**SAUSA300_0847 – Thioesterase domain-containing protein in Staphylococcus aureus**

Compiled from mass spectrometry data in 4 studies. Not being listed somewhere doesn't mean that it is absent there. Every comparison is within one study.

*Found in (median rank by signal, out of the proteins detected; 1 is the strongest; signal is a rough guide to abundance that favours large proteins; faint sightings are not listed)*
- cultured cells	rank 1100 of 1600 (2 studies, 940 to 1200)

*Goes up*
- 16 h vs 3 h of growth [cells of Staphylococcus aureus USA300 LAC grown in TSB]: 2-fold (n=4)
- growth on bovine serum vs growth on BHI [Staphylococcus aureus JE2 (MRSA) cultures grown on agar]: 1.7-fold (n=5)